**NADPH:adrenodoxin oxidoreductase, mitochondrial (fdxr.L), Xenopus laevis [Q5XGT9]**

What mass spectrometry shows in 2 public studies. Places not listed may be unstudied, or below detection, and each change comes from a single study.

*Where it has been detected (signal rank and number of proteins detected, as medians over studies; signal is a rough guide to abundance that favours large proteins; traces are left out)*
• oocytes: no. 2600 of 5100 (1 study)

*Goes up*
• Xenopus laevis A6-MCI kidney epithelial cells (inducible Multicilin); dexamethasone (48 h) vs not induced: 2x (n=3)
• Xenopus laevis A6-MCI kidney epithelial cells (inducible Multicilin); dexamethasone (72 h) vs not induced: 2x (n=3)